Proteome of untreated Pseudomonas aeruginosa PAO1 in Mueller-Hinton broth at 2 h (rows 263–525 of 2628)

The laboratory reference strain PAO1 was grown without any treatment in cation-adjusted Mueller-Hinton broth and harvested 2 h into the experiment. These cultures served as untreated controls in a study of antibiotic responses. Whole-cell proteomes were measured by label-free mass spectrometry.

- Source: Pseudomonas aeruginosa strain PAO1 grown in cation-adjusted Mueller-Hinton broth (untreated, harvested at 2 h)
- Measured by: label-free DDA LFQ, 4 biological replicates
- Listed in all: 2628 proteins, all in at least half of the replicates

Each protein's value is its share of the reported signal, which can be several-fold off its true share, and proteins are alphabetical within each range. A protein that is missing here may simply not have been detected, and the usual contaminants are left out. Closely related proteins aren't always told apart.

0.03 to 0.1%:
- accD Acetyl-coenzyme A carboxylase carboxyl transferase subunit beta
- acnA Aconitate hydratase A
- acsA1 Acetyl-coenzyme A synthetase 1
- adhA alcohol dehydrogenase
- ahpF Alkyl hydroperoxide reductase subunit F
- algC Phosphomannomutase/phosphoglucomutase
- algP Transcriptional regulatory protein AlgP
- ansB Glutaminase-asparaginase
- aotJ L-arginine-binding protein
- arcC Carbamate kinase
- argB Acetylglutamate kinase
- argC N-acetyl-gamma-glutamyl-phosphate reductase
- argJ Arginine biosynthesis bifunctional protein ArgJ
- atoB Acetyl-CoA acetyltransferase
- atpB ATP synthase subunit a
- atpC ATP synthase epsilon chain
- bamB Outer membrane protein assembly factor BamB
- bamD Outer membrane protein assembly factor BamD
- bcp thioredoxin-dependent peroxiredoxin
- bioA Adenosylmethionine-8-amino-7-oxononanoate aminotransferase
- bioB Biotin synthase
- bkdA1 2-oxoisovalerate dehydrogenase subunit alpha
- braC Leucine-, isoleucine-, valine-, threonine-, and alanine-binding protein
- carA Carbamoyl phosphate synthase small chain
- cc4 Cytochrome c4
- ccoO2 Cytochrome c oxidase, cbb3-type, CcoO subunit
- chpA Chemotaxis protein CheA
- clpP1 ATP-dependent Clp protease proteolytic subunit 1
- cobW Zinc chaperone CobW
- crc Catabolite repression control protein
- cycB Cytochrome c5
- cysS Cysteine--tRNA ligase
- dadA1 D-amino acid dehydrogenase 1
- dapB 4-hydroxy-tetrahydrodipicolinate reductase
- dapD 2,3,4,5-tetrahydropyridine-2,6-dicarboxylate N-succinyltransferase
- deaD ATP-dependent RNA helicase DeaD
- def Peptide deformylase
- der GTPase Der
- dnaA Chromosomal replication initiator protein DnaA
- dnaE DNA polymerase III subunit alpha
- exaC
- fabA 3-hydroxydecanoyl-[acyl-carrier-protein] dehydratase
- fabF1 3-oxoacyl-[acyl-carrier-protein] synthase 2
- fabZ 3-hydroxyacyl-[acyl-carrier-protein] dehydratase FabZ
- fadA 3-ketoacyl-CoA thiolase
- fadB Fatty acid oxidation complex subunit alpha
- fadD1 Long-chain-fatty-acid--CoA ligase
- fahA fumarylacetoacetase
- fbp Fructose-1,6-bisphosphatase class 1
- fdnG Formate dehydrogenase-O, major subunit
- ffh Signal recognition particle protein
- fimV Motility hub protein FimV
- fleQ Transcriptional regulator FleQ
- fptA Fe(3+)-pyochelin receptor
- ftnA Bacterial ferritin
- ftsA Cell division protein FtsA
- ftsE Cell division ATP-binding protein FtsE
- ftsH ATP-dependent zinc metalloprotease FtsH
- fur Ferric uptake regulation protein
- galU UTP--glucose-1-phosphate uridylyltransferase
- gatC Glutamyl-tRNA(Gln) amidotransferase subunit C
- gcvP1 Glycine dehydrogenase (decarboxylating) 1
- glmM Phosphoglucosamine mutase
- glmS Glutamine--fructose-6-phosphate aminotransferase [isomerizing]
- glyQ Glycine--tRNA ligase alpha subunit
- gmhA Phosphoheptose isomerase
- gpmI 2,3-bisphosphoglycerate-independent phosphoglycerate mutase
- hcp1 Protein hcp1
- hemB Delta-aminolevulinic acid dehydratase
- hflC Protein HflC
- hisD Histidinol dehydrogenase
- hisS Histidine--tRNA ligase
- hitA Ferric iron-binding periplasmic protein HitA
- hldE Bifunctional protein HldE
- hmgA Homogentisate 1,2-dioxygenase
- hom Homoserine dehydrogenase
- ilvA1 L-threonine dehydratase
- ilvD Dihydroxy-acid dehydratase
- ilvE Branched-chain-amino-acid aminotransferase
- ilvI Acetolactate synthase
- infA Translation initiation factor IF-1
- iscU Iron-sulfur cluster assembly scaffold protein IscU
- ispG 4-hydroxy-3-methylbut-2-en-1-yl diphosphate synthase (flavodoxin)
- kdpB Potassium-transporting ATPase ATP-binding subunit
- kdsA 2-dehydro-3-deoxyphosphooctonate aldolase
- lepA Elongation factor 4
- leuA 2-isopropylmalate synthase
- ligA DNA ligase
- lptD LPS-assembly protein LptD
- lptE LPS-assembly lipoprotein LptE
- lpxC UDP-3-O-acyl-N-acetylglucosamine deacetylase
- ltaE Low specificity L-threonine aldolase
- maeA NAD-dependent malic enzyme
- map Methionine aminopeptidase
- metF Methylenetetrahydrofolate reductase
- mexB Multidrug resistance protein MexB
- nqrA Na(+)-translocating NADH-quinone reductase subunit A
- nuoC NADH-quinone oxidoreductase subunit C/D
- obg GTPase Obg
- ohr Organic hydroperoxide resistance protein
- opgG Glucans biosynthesis protein G
- oprM Outer membrane protein OprM
- PA0317 D-2-hydroxyglutarate dehydrogenase
- PA0400 Probable cystathionine gamma-lyase
- PA0506 3-methylmercaptopropionyl-CoA dehydrogenase
- PA0588 PrkA AAA domain-containing protein
- PA0604 Probable binding protein component of ABC transporter
- PA0794 aconitate hydratase
- PA0833 OmpA-like domain-containing protein
- PA1069 Tetratricopeptide repeat protein
- PA1159 Probable cold-shock protein
- PA1342 L-glutamate/L-aspartate-binding protein
- PA1458 Chemotaxis protein CheA
- PA1464 Probable purine-binding chemotaxis protein
- PA1533 Nucleoid-associated protein PA1533
- PA1767 Inactive transglutaminase fused to 7 transmembrane helices
- PA1833 Probable oxidoreductase
- PA2575 Nitroreductase domain-containing protein
- PA2667 MvaT DNA-binding domain-containing protein
- PA3286 Beta-ketodecanoyl-[acyl-carrier-protein] synthase
- PA3641 Probable amino acid permease
- PA3647 Skp-like protein
- PA3716 WG repeat-containing protein
- PA3729 Flotillin family protein
- PA3801 Ancillary SecYEG translocon subunit
- PA3822 Sec translocon accessory complex subunit YajC
- PA3852 GST N-terminal domain-containing protein
- PA4061 Thioredoxin
- PA4352 UspA domain-containing protein
- PA4395 Cyclic di-GMP-binding protein PA4395
- PA4423 Penicillin-binding protein activator
- PA4430 Cytochrome b
- PA4441 Z-ring associated protein G
- PA4463 Ribosome hibernation promoting factor
- PA4576 endopeptidase La
- PA4632 Peptidase M48 domain-containing protein
- PA4639 Lipoprotein
- PA4645 Probable purine/pyrimidine phosphoribosyl transferase
- PA4686 Chromosome partitioning protein ParA
- PA5076 Probable binding protein component of ABC transporter
- PA5080 Proline iminopeptidase
- PA5134 Probable carboxyl-terminal protease
- PA5245 Glyoxalase
- PA5258 Heme biosynthesis operon protein HemX
- PA5285 Transcriptional regulator SutA RNAP-binding domain-containing protein
- PA5435 Probable transcarboxylase subunit
- PA5505 Probable TonB-dependent receptor
- PA5528 Tim44-like domain-containing protein
- pagL Lipid A deacylase PagL
- panB2 3-methyl-2-oxobutanoate hydroxymethyltransferase 2
- parC DNA topoisomerase 4 subunit A
- pchE Pyochelin synthetase PchE
- pctC Methyl-accepting chemotaxis protein PctC
- pepP Xaa-Pro aminopeptidase
- pheS Phenylalanine--tRNA ligase alpha subunit
- phhB Pterin-4-alpha-carbinolamine dehydratase
- phhC Aromatic-amino-acid aminotransferase
- pilH Protein PilH
- pilJ Protein PilJ
- pilQ Fimbrial assembly protein PilQ
- polA DNA polymerase I
- ppk Polyphosphate kinase
- prfA Peptide chain release factor 1
- prfB Peptide chain release factor 2
- prfC Peptide chain release factor 3
- prlC oligopeptidase A
- proA Gamma-glutamyl phosphate reductase
- prpB 2-methylisocitrate lyase
- prpC Citrate synthase
- purD Phosphoribosylamine--glycine ligase
- purF Amidophosphoribosyltransferase
- pyrH Uridylate kinase
- ribB 3,4-dihydroxy-2-butanone 4-phosphate synthase
- ribH 6,7-dimethyl-8-ribityllumazine synthase
- rmlA Glucose-1-phosphate thymidylyltransferase
- rmlB dTDP-glucose 4,6-dehydratase
- rnhA Ribonuclease HI
- rnr Ribonuclease R
- rpmH Large ribosomal subunit protein bL34
- rpoZ DNA-directed RNA polymerase subunit omega
- secG Protein-export membrane protein SecG
- secY Protein translocase subunit SecY
- serC Phosphoserine aminotransferase
- serS Serine--tRNA ligase
- spdH Spermidine dehydrogenase, SpdH
- speE1 Polyamine aminopropyltransferase 1
- spoOJ Probable chromosome-partitioning protein ParB
- spuC Putrescine--pyruvate aminotransferase
- spuD Putrescine-binding periplasmic protein SpuD
- spuI Probable glutamine synthetase
- ssb Single-stranded DNA-binding protein
- suhB Nus factor SuhB
- surA Chaperone SurA
- tal Transaldolase
- tolB Tol-Pal system protein TolB
- tolQ Tol-Pal system protein TolQ
- trpS Tryptophan--tRNA ligase
- trxB1 Thioredoxin reductase
- tssC1 Type VI secretion system sheath protein TssC1
- ubiE Ubiquinone/menaquinone biosynthesis C-methyltransferase UbiE
- uvrA UvrABC system protein A
- vfr cAMP-activated global transcriptional regulator Vfr
- wbpB UDP-N-acetyl-2-amino-2-deoxy-D-glucuronate oxidase
- wbpE UDP-2-acetamido-2-deoxy-3-oxo-D-glucuronate aminotransferase
- wbpI UDP-2,3-diacetamido-2,3-dideoxy-D-glucuronate 2-epimerase
- xenB Xenobiotic reductase
- xpt Xanthine phosphoribosyltransferase
- zapE Cell division protein ZapE
- zipA Cell division protein ZipA

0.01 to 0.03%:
- argH Argininosuccinate lyase
- aroB 3-dehydroquinate synthase
- bamE Outer membrane protein assembly factor BamE
- cbrB Alginate biosynthesis transcriptional regulatory protein AlgB
- ccoO1 Cytochrome c oxidase, cbb3-type, CcoO subunit
- ccoP2 Cbb3-type cytochrome c oxidase subunit
- ccpA Cytochrome c551 peroxidase
- clpA ATP-binding protease component ClpA
- edd Phosphogluconate dehydratase
- folD Bifunctional protein FolD
- folE2 GTP cyclohydrolase 1 2
- ftsY Signal recognition particle receptor FtsY
- gcd Glucose dehydrogenase
- glmU Bifunctional protein GlmU
- hisA 1-(5-phosphoribosyl)-5-[(5-phosphoribosylamino)methylideneamino] imidazole-4-carboxamide isomerase
- hisC2 Histidinol-phosphate aminotransferase 2
- hisZ ATP phosphoribosyltransferase regulatory subunit
- hscA Chaperone protein HscA homolog
- lysA Diaminopimelate decarboxylase
- mutS DNA mismatch repair protein MutS
- nfuA Fe/S biogenesis protein NfuA
- nqrF Na(+)-translocating NADH-quinone reductase subunit F
- nuoB NADH-quinone oxidoreductase subunit B
- PA0165 Nucleoside-binding outer membrane protein
- PA0387 dITP/XTP pyrophosphatase
- PA0421 Tryptophan 2-monooxygenase
- PA0459 Probable ClpA/B protease ATP binding subunit
- PA1746 Macro domain-containing protein
- PA1750 Phospho-2-dehydro-3-deoxyheptonate aldolase
- PA2765 Dyp-type peroxidase C-terminal domain-containing protein
- PA2800 VacJ family lipoprotein
- PA3440 SMc04008-like domain-containing protein
- PA3481 Iron-sulfur cluster carrier protein
- PA3731 PspA/IM30 family protein
- PA4453 Toluene tolerance protein
- PA4461 Lipopolysaccharide export system ATP-binding protein LptB
- PA4489 Alpha-2-macroglobulin homolog
- PA4667 TPR repeat-containing protein PA4667
- PA5037 SPOR domain-containing protein
- PA5146 AsmA domain-containing protein
- PA5148 Probable Fe(2+)-trafficking protein
- PA5178 Potassium binding protein Kbp
- PA5406 Cell division protein ZapB
- panC Pantothenate synthetase
- pcnB Poly(A) polymerase I
- proC Pyrroline-5-carboxylate reductase
- purU1 Formyltetrahydrofolate deformylase
- pyrE Orotate phosphoribosyltransferase
- rluB Ribosomal large subunit pseudouridine synthase B
- secF Protein translocase subunit SecF
- speD S-adenosylmethionine decarboxylase proenzyme
- tpiA Triosephosphate isomerase
- UPI000188FEA1
- xthA Exodeoxyribonuclease III